Title: Equus caballus SLC44A2 (Choline transporter-like protein) [A0A5F5PSJ0]

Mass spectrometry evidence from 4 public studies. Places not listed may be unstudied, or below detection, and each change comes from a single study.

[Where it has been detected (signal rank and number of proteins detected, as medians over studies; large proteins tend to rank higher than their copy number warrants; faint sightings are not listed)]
- superficial digital flexor tendon [no. 1500 of 4600 (1 study)]
- deep digital flexor tendon [no. 1600 of 3900 (1 study)]
- articular cartilage [no. 1400 of 3000 (1 study)]
- common digital extensor tendon [no. 1600 of 3800 (1 study)]
- right atrium [no. 1900 of 4800 (1 study)]
- left atrium [no. 1800 of 3500 (2 studies, 1500 to 2100)]
- left ventricle [no. 2100 of 4500 (1 study)]
- right ventricle [no. 2200 of 4600 (1 study)]